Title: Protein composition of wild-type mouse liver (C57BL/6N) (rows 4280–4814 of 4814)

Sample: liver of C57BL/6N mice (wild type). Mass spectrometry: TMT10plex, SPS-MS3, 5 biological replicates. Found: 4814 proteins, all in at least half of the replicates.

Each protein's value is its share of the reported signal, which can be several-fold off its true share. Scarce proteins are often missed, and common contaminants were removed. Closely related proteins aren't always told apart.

4280. Dhrsx: 5.1 ppm
4281. Usp24: 5.1 ppm
4282. Vps18: 5.1 ppm
4283. Tmed2: 5.1 ppm
4284. Washc5: 5 ppm
4285. Nmrk1: 5 ppm
4286. Coa5: 5 ppm
4287. Tm9sf4: 5 ppm
4288. Diablo: 5 ppm
4289. F13b: 5 ppm
4290. Cir1: 5 ppm
4291. Rnf187: 5 ppm
4292. Ptpn21: 5 ppm
4293. Senp8: 5 ppm
4294. Cd68: 5 ppm
4295. Gemin6: 5 ppm
4296. Tat: 5 ppm
4297. Ccser2: 5 ppm
4298. Eogt: 5 ppm
4299. Tmem245: 5 ppm
4300. Onecut2: 5 ppm
4301. Elp3: 5 ppm
4302. Cog8: 5 ppm
4303. Aqp1: 5 ppm
4304. Rfx1: 5 ppm
4305. Nhsl1: 5 ppm
4306. Cwc25: 4.9 ppm
4307. Mien1: 4.9 ppm
4308. Iglv2: 4.9 ppm
4309. Cyb5r4: 4.9 ppm
4310. Fam120c: 4.9 ppm
4311. Tor2a: 4.9 ppm
4312. Ptgs1: 4.9 ppm
4313. Rsrp1: 4.9 ppm
4314. Gtpbp10: 4.8 ppm
4315. Cep131: 4.8 ppm
4316. Cip2a: 4.8 ppm
4317. Nfkbib: 4.8 ppm
4318. Herc1: 4.8 ppm
4319. Fyb2: 4.8 ppm
4320. Yipf4: 4.8 ppm
4321. Fig4: 4.8 ppm
4322. Zcchc7: 4.8 ppm
4323. Rapgef2: 4.7 ppm
4324. Flcn: 4.7 ppm
4325. Slc14a1: 4.7 ppm
4326. Creld1: 4.7 ppm
4327. Trit1: 4.7 ppm
4328. Rab35: 4.7 ppm
4329. Trappc3: 4.7 ppm
4330. Trim24: 4.7 ppm
4331. Aebp1: 4.7 ppm
4332. Sowahb: 4.7 ppm
4333. Prpf40b: 4.7 ppm
4334. Npc1: 4.7 ppm
4335. Slc38a4: 4.7 ppm
4336. Mettl2: 4.6 ppm
4337. Timd2: 4.6 ppm
4338. Znhit3: 4.6 ppm
4339. Ctu2: 4.6 ppm
4340. Arih2: 4.6 ppm
4341. Riok1: 4.6 ppm
4342. Slc7a6os: 4.6 ppm
4343. Sap30l: 4.6 ppm
4344. Arb2a: 4.6 ppm
4345. Creb3l3: 4.6 ppm
4346. Ccdc97: 4.6 ppm
4347. Q3U6N9, UPF0488 protein C8orf33 homolog: 4.6 ppm
4348. Mtfmt: 4.6 ppm
4349. Masp1: 4.6 ppm
4350. Fbln1: 4.5 ppm
4351. Fbxo4: 4.5 ppm
4352. Fgd5: 4.5 ppm
4353. Pik3cb: 4.5 ppm
4354. Nedd1: 4.5 ppm
4355. Sh3bp5: 4.5 ppm
4356. Prg4: 4.5 ppm
4357. Tubgcp6: 4.5 ppm
4358. Vps8: 4.5 ppm
4359. Slc25a45: 4.5 ppm
4360. Tchh: 4.5 ppm
4361. Ncbp1: 4.5 ppm
4362. Pard6b: 4.5 ppm
4363. Chchd4: 4.4 ppm
4364. Anxa13: 4.4 ppm
4365. Trappc13: 4.4 ppm
4366. Rab43: 4.4 ppm
4367. Cmtm4: 4.4 ppm
4368. Rwdd2b: 4.4 ppm
4369. Phldb3: 4.4 ppm
4370. Arhgef16: 4.4 ppm
4371. Hnf4a: 4.4 ppm
4372. Mon2: 4.4 ppm
4373. Tef: 4.4 ppm
4374. B4galnt1: 4.4 ppm
4375. Znf687: 4.4 ppm
4376. Hdac10: 4.4 ppm
4377. Fmo2: 4.4 ppm
4378. Robo2: 4.4 ppm
4379. Ankrd27: 4.4 ppm
4380. Atxn1l: 4.4 ppm
4381. Ahdc1: 4.4 ppm
4382. Gatd1: 4.4 ppm
4383. Washc4: 4.3 ppm
4384. Taf8: 4.3 ppm
4385. Osbpl7: 4.3 ppm
4386. Smug1: 4.3 ppm
4387. Pdcd2: 4.3 ppm
4388. Dvl2: 4.3 ppm
4389. Dhps: 4.3 ppm
4390. Nmt2: 4.3 ppm
4391. Txndc9: 4.3 ppm
4392. Uvssa: 4.3 ppm
4393. Zmiz2: 4.2 ppm
4394. Pex11g: 4.2 ppm
4395. Fmn1: 4.2 ppm
4396. N4bp1: 4.2 ppm
4397. Sowahc: 4.2 ppm
4398. Smyd5: 4.2 ppm
4399. Tle5: 4.2 ppm
4400. Ttc17: 4.2 ppm
4401. Dlc1: 4.2 ppm
4402. Borcs6: 4.2 ppm
4403. Vmac: 4.2 ppm
4404. Lyve1: 4.2 ppm
4405. Mif4gd: 4.2 ppm
4406. Atpaf2: 4.2 ppm
4407. Clasrp: 4.2 ppm
4408. Slc4a2: 4.1 ppm
4409. Vps37c: 4.1 ppm
4410. Topors: 4.1 ppm
4411. Bco1: 4.1 ppm
4412. Mterf3: 4.1 ppm
4413. Lipt1: 4.1 ppm
4414. Nubp2: 4.1 ppm
4415. Pex11a: 4.1 ppm
4416. Gtpbp8: 4.1 ppm
4417. Ppp2r1b: 4.1 ppm
4418. Tmx2: 4.1 ppm
4419. Rufy2: 4.1 ppm
4420. Stat5a: 4.1 ppm
4421. Gng7: 4.1 ppm
4422. Tyk2: 4 ppm
4423. Ppic: 4 ppm
4424. Ube3c: 4 ppm
4425. Q91WE4, UPF0729 protein C18orf32 homolog: 4 ppm
4426. Polr2h: 4 ppm
4427. Capn7: 4 ppm
4428. Dbp: 4 ppm
4429. Ighv1-77: 4 ppm
4430. Atp9b: 4 ppm
4431. Pex10: 4 ppm
4432. Leng1: 4 ppm
4433. Svbp: 4 ppm
4434. Thumpd2: 3.9 ppm
4435. Hgh1: 3.9 ppm
4436. Dnaaf5: 3.9 ppm
4437. Rnf146: 3.9 ppm
4438. Sphk2: 3.9 ppm
4439. Irs2: 3.9 ppm
4440. Gga3: 3.9 ppm
4441. Minpp1: 3.9 ppm
4442. Ankrd54: 3.9 ppm
4443. Grpel2: 3.9 ppm
4444. Natd1: 3.9 ppm
4445. Selenom: 3.9 ppm
4446. Grwd1: 3.9 ppm
4447. Nrbp1: 3.9 ppm
4448. Cyp4a12a/Cyp4a12b: 3.9 ppm
4449. Ints1: 3.8 ppm
4450. Stx16: 3.8 ppm
4451. Xpo7: 3.8 ppm
4452. Mapk8: 3.8 ppm
4453. Mettl14: 3.8 ppm
4454. Wdr11: 3.8 ppm
4455. Snx33: 3.8 ppm
4456. Clcn7: 3.7 ppm
4457. Il18: 3.7 ppm
4458. Myorg: 3.7 ppm
4459. C1d: 3.7 ppm
4460. Slain1: 3.7 ppm
4461. Heatr1: 3.7 ppm
4462. Igfbp3: 3.7 ppm
4463. Bicc1: 3.7 ppm
4464. Kctd10: 3.7 ppm
4465. Bcl9l: 3.7 ppm
4466. Sparcl1: 3.7 ppm
4467. Tbc1d9b: 3.7 ppm
4468. Bet1l: 3.7 ppm
4469. Abt1: 3.7 ppm
4470. Dnajc30: 3.7 ppm
4471. Dusp19: 3.6 ppm
4472. Sgpp1: 3.6 ppm
4473. Stap2: 3.6 ppm
4474. Ubr3: 3.6 ppm
4475. Znrf2: 3.6 ppm
4476. Sall1: 3.6 ppm
4477. Dvl1: 3.6 ppm
4478. Derl1: 3.6 ppm
4479. Tstd3: 3.6 ppm
4480. Agpat3: 3.6 ppm
4481. Mak16: 3.6 ppm
4482. Nup43: 3.6 ppm
4483. Fam110b: 3.6 ppm
4484. Serpina11: 3.6 ppm
4485. Rraga/Rragb: 3.5 ppm
4486. Kpna6: 3.5 ppm
4487. Smg8: 3.5 ppm
4488. Mterf4: 3.5 ppm
4489. Pabir1: 3.5 ppm
4490. Ppp1r16a: 3.5 ppm
4491. Nr2f6: 3.5 ppm
4492. Dennd4a: 3.5 ppm
4493. Mpp2: 3.5 ppm
4494. Ppp1cc: 3.5 ppm
4495. Bap1: 3.5 ppm
4496. Osgepl1: 3.5 ppm
4497. Flt4: 3.5 ppm
4498. Tnk2: 3.5 ppm
4499. Acsl3: 3.5 ppm
4500. Phactr2: 3.5 ppm
4501. Samd4b: 3.4 ppm
4502. Ddhd2: 3.4 ppm
4503. Gtf2h1: 3.4 ppm
4504. Fam13a: 3.4 ppm
4505. Arhgef40: 3.4 ppm
4506. Mrtfa: 3.4 ppm
4507. Rbms2: 3.4 ppm
4508. Lage3: 3.4 ppm
4509. Pten: 3.4 ppm
4510. Smg7: 3.4 ppm
4511. Igkv3-2: 3.4 ppm
4512. Cep41: 3.4 ppm
4513. Dgat2: 3.3 ppm
4514. Ecd: 3.3 ppm
4515. Ccdc59: 3.3 ppm
4516. Ip6k1: 3.3 ppm
4517. Med13: 3.3 ppm
4518. Dusp28: 3.3 ppm
4519. Serpinb8: 3.3 ppm
4520. Adap2: 3.3 ppm
4521. Gna11: 3.3 ppm
4522. Dapk1: 3.3 ppm
4523. Ubxn2b: 3.3 ppm
4524. Atp7b: 3.2 ppm
4525. Zc3h10: 3.2 ppm
4526. Edem3: 3.2 ppm
4527. Camsap1: 3.2 ppm
4528. Uqcc6: 3.2 ppm
4529. Cant1: 3.2 ppm
4530. Dnaaf10: 3.2 ppm
4531. Slc9a6: 3.2 ppm
4532. Traf2: 3.2 ppm
4533. Ptcd1: 3.2 ppm
4534. Yod1: 3.2 ppm
4535. St6gal1: 3.2 ppm
4536. Mtg1: 3.2 ppm
4537. Ncoa1: 3.1 ppm
4538. Znf24: 3.1 ppm
4539. Cnot10: 3.1 ppm
4540. Snx24: 3.1 ppm
4541. Tcf7l2: 3.1 ppm
4542. Zc3h7a: 3.1 ppm
4543. Cyp2c40: 3.1 ppm
4544. Riok2: 3.1 ppm
4545. Aktip: 3 ppm
4546. Cdkal1: 3 ppm
4547. Egln1: 3 ppm
4548. Igkv1-110: 3 ppm, detected in 4 of 5
4549. Pla1a: 3 ppm
4550. COA4: 3 ppm
4551. Akap11: 3 ppm
4552. Gnptg: 3 ppm
4553. Cln5: 3 ppm
4554. Gpsm2: 2.9 ppm
4555. Orm2: 2.9 ppm
4556. Dennd6a: 2.9 ppm
4557. Phc3: 2.9 ppm
4558. Polr3c: 2.9 ppm
4559. Npr1: 2.9 ppm
4560. Wdr73: 2.9 ppm
4561. Fbxo38: 2.9 ppm
4562. Amot: 2.9 ppm
4563. Dip2c: 2.9 ppm
4564. Notch2: 2.9 ppm
4565. Exoc3l2: 2.9 ppm
4566. Utp20: 2.9 ppm
4567. Lysmd1: 2.9 ppm
4568. Trmt61a: 2.8 ppm
4569. Cnot11: 2.8 ppm
4570. R3hcc1l: 2.8 ppm
4571. Bcs1l: 2.8 ppm
4572. Cldn3: 2.8 ppm
4573. Rapgef1: 2.8 ppm
4574. Usp6nl: 2.8 ppm
4575. Ctu1: 2.8 ppm
4576. Tmem260: 2.7 ppm
4577. Nkapd1: 2.7 ppm
4578. Dipk2a: 2.7 ppm
4579. Yipf3: 2.7 ppm
4580. Tmem87a: 2.7 ppm
4581. Map4k3: 2.7 ppm
4582. Zkscan3: 2.7 ppm
4583. Sppl2a: 2.7 ppm
4584. Lrp1b: 2.7 ppm
4585. Lemd2: 2.7 ppm
4586. Fam98c: 2.6 ppm
4587. Prpf38a: 2.6 ppm
4588. C1qtnf1: 2.6 ppm
4589. Spp2: 2.6 ppm
4590. Pagr1a: 2.6 ppm
4591. Stk11: 2.6 ppm
4592. Cyp2a22: 2.6 ppm
4593. Mtmr10: 2.6 ppm
4594. Clcn3: 2.6 ppm
4595. P33monox: 2.6 ppm
4596. Smyd2: 2.6 ppm
4597. Tm9sf2: 2.5 ppm
4598. Tmem63a: 2.5 ppm
4599. Bmpr2: 2.5 ppm
4600. Gm7694: 2.5 ppm
4601. Cyp2ab1: 2.5 ppm
4602. Ankib1: 2.5 ppm
4603. Ccdc28a: 2.5 ppm
4604. Nr1d1: 2.5 ppm
4605. Hdac4: 2.5 ppm
4606. Prkce: 2.5 ppm
4607. Uxs1: 2.5 ppm
4608. Eepd1: 2.5 ppm
4609. Polr1f: 2.4 ppm
4610. Vnn3: 2.4 ppm
4611. Rnf169: 2.4 ppm
4612. Tep1: 2.4 ppm
4613. Dph7: 2.4 ppm
4614. Bcr: 2.4 ppm
4615. Tnrc6c: 2.4 ppm
4616. Ccnt2: 2.4 ppm
4617. Herc4: 2.4 ppm
4618. Tasor2: 2.4 ppm
4619. Trmt11: 2.4 ppm
4620. Hmbox1: 2.4 ppm
4621. Naa16: 2.3 ppm
4622. Map3k4: 2.3 ppm
4623. Nbas: 2.3 ppm
4624. Camsap2: 2.3 ppm
4625. Taf5: 2.3 ppm
4626. Rad18: 2.3 ppm
4627. C7: 2.3 ppm
4628. Zmym3: 2.3 ppm
4629. Tsen2: 2.3 ppm
4630. 4930522L14Rik: 2.2 ppm
4631. Ppp4c: 2.2 ppm
4632. Zfand5: 2.2 ppm
4633. Immp1l: 2.2 ppm
4634. Mea1: 2.2 ppm
4635. Smpd1: 2.2 ppm
4636. Epg5: 2.2 ppm
4637. Il1rn: 2.2 ppm
4638. Gas2l1: 2.2 ppm
4639. Fam222b: 2.2 ppm
4640. Plekhf1: 2.2 ppm
4641. Ctla2b: 2.2 ppm
4642. Krcc1: 2.2 ppm
4643. Ttc39b: 2.2 ppm
4644. Ndc1: 2.2 ppm
4645. Smim19: 2.2 ppm
4646. Snapc1: 2.1 ppm
4647. Dicer1: 2.1 ppm
4648. Abcd1: 2.1 ppm
4649. Adgrg3: 2.1 ppm
4650. Elp5: 2.1 ppm
4651. Ints3: 2.1 ppm
4652. Kifc3: 2.1 ppm
4653. Med12: 2.1 ppm
4654. Asxl2: 2.1 ppm
4655. Mief1: 2.1 ppm
4656. Sos1: 2.1 ppm
4657. Adarb1: 2.1 ppm
4658. Atg4b: 2.1 ppm
4659. Sult2a2/Sult2a1/Sult2a6: 2 ppm
4660. Robo4: 2 ppm
4661. Colec11: 2 ppm
4662. Phykpl: 2 ppm
4663. Pglyrp2: 2 ppm
4664. Gpbp1l1: 2 ppm
4665. Rimoc1: 2 ppm
4666. Vav2: 2 ppm
4667. Apod: 2 ppm
4668. Tmem131: 2 ppm
4669. Zfyve9: 2 ppm
4670. Vps39: 2 ppm
4671. Vasn: 2 ppm
4672. Fam76a: 1.9 ppm
4673. Lrrc8d: 1.9 ppm
4674. Mettl15: 1.9 ppm
4675. Ulk1: 1.9 ppm
4676. Rbp7: 1.9 ppm
4677. Igkv7-33: 1.9 ppm
4678. Znf516: 1.9 ppm
4679. Ercc6: 1.9 ppm
4680. Kif20b: 1.9 ppm
4681. Qtrtd1: 1.9 ppm
4682. Naa25: 1.9 ppm
4683. Mplkip: 1.9 ppm
4684. Hnf1b: 1.9 ppm
4685. Zswim8: 1.9 ppm
4686. Shank2: 1.8 ppm
4687. Eapp: 1.8 ppm
4688. Atg13: 1.8 ppm
4689. Itm2b: 1.8 ppm
4690. Csnk1g3/Csnk1g2/Csnk1g1: 1.8 ppm
4691. Retn: 1.8 ppm
4692. Lemd3: 1.8 ppm
4693. Cnnm3: 1.8 ppm
4694. Adamtsl3: 1.8 ppm
4695. Heatr6: 1.8 ppm
4696. Gtf2h2: 1.7 ppm
4697. Rbm4b: 1.7 ppm
4698. Abi2: 1.7 ppm
4699. Prdm10: 1.7 ppm
4700. Trim7: 1.7 ppm
4701. Rap2c: 1.7 ppm
4702. Shq1: 1.7 ppm
4703. B3galt6: 1.7 ppm
4704. Cyp39a1: 1.7 ppm
4705. Slit3: 1.7 ppm
4706. Nr1h3: 1.6 ppm
4707. Rnf216: 1.6 ppm
4708. Ermp1: 1.6 ppm
4709. Taf12: 1.6 ppm
4710. Mtrfr: 1.6 ppm
4711. Nup160: 1.6 ppm
4712. Samd1: 1.6 ppm
4713. Htt: 1.6 ppm
4714. Pou2f1: 1.6 ppm
4715. Prkag2: 1.6 ppm
4716. Ano5: 1.6 ppm
4717. Atrip: 1.5 ppm
4718. Rnf6: 1.5 ppm
4719. Tab3: 1.5 ppm
4720. Rogdi: 1.5 ppm
4721. Abhd3: 1.5 ppm
4722. Aff4: 1.5 ppm
4723. Ostm1: 1.5 ppm
4724. Tmem175: 1.5 ppm
4725. Mrps18c: 1.5 ppm
4726. Nab1: 1.5 ppm
4727. Klhl8: 1.5 ppm
4728. Ndufaf6: 1.4 ppm
4729. Vps52: 1.4 ppm
4730. Ctnnbip1: 1.4 ppm
4731. Rassf7: 1.4 ppm
4732. Plekhm1: 1.4 ppm
4733. Vps51: 1.4 ppm
4734. Tatdn3: 1.4 ppm
4735. Aagab: 1.4 ppm
4736. Ddo: 1.4 ppm
4737. Trio: 1.4 ppm
4738. Ag2: 1.4 ppm
4739. Ankrd26: 1.3 ppm
4740. Tada1: 1.3 ppm
4741. Col3a1: 1.3 ppm
4742. Tmem120a: 1.3 ppm
4743. Nup188: 1.3 ppm
4744. Mblac1: 1.3 ppm
4745. St3gal5: 1.3 ppm
4746. Pi4k2a: 1.3 ppm
4747. Vcf1: 1.3 ppm
4748. Cfap97: 1.3 ppm
4749. Dock9: 1.3 ppm
4750. Tle4/Tle2/Tle1: 1.3 ppm
4751. Med19: 1.2 ppm
4752. Dmwd: 1.2 ppm
4753. Pitpnc1: 1.2 ppm
4754. Pms1: 1.2 ppm
4755. Igsf8: 1.2 ppm
4756. Lmf2: 1.2 ppm
4757. Comtd1: 1.2 ppm
4758. Pcdhgc3: 1.2 ppm
4759. Galnt7: 1.2 ppm
4760. Foxp4: 1.1 ppm
4761. Rad54l2: 1.1 ppm
4762. Dnajc25: 1.1 ppm
4763. Dus2: 1.1 ppm
4764. Fndc3b: 1.1 ppm
4765. Spon1: 1.1 ppm
4766. Tuft1: 1.1 ppm
4767. Mios: 1.1 ppm
4768. 2310009B15Rik: 1.1 ppm
4769. Dock6: 1 ppm
4770. Rubcn: 1 ppm
4771. Abhd15: 1 ppm
4772. Dgkh: 1 ppm
4773. Sergef: 1 ppm
4774. Wtip: 0.99 ppm
4775. Exd2: 0.99 ppm
4776. Ptprb: 0.99 ppm
4777. Atg101: 0.98 ppm
4778. Clk4: 0.95 ppm
4779. Las1l: 0.94 ppm
4780. Selenow: 0.93 ppm
4781. Znf768: 0.92 ppm
4782. Ulk3: 0.91 ppm
4783. Bltp2: 0.9 ppm
4784. Kansl1: 0.9 ppm
4785. Cop1: 0.88 ppm
4786. Blzf1: 0.88 ppm
4787. Map3k11: 0.85 ppm
4788. Cr1l: 0.85 ppm
4789. Entr1: 0.83 ppm
4790. Depdc5: 0.79 ppm
4791. Ube2f/Ube2fb: 0.78 ppm
4792. Zbtb21: 0.77 ppm
4793. Cd6: 0.76 ppm
4794. Dmxl2: 0.75 ppm, detected in 4 of 5
4795. Nrbp2: 0.75 ppm
4796. Znf609: 0.74 ppm
4797. Sun1: 0.74 ppm
4798. Tmem51: 0.71 ppm
4799. Cyth2: 0.7 ppm
4800. Rnf166: 0.69 ppm
4801. Smurf2: 0.68 ppm
4802. Custos: 0.67 ppm
4803. Ppp1r1b: 0.64 ppm
4804. Ttyh3: 0.6 ppm
4805. Tnrc6a: 0.57 ppm
4806. Gramd2b: 0.5 ppm
4807. Polg: 0.49 ppm
4808. Rnf168: 0.48 ppm
4809. Pde8a: 0.4 ppm
4810. Hira: 0.39 ppm
4811. Neurl4: 0.34 ppm
4812. Olfml3: 0.32 ppm
4813. Tmem176b: 0.26 ppm
4814. Gorab: 0.22 ppm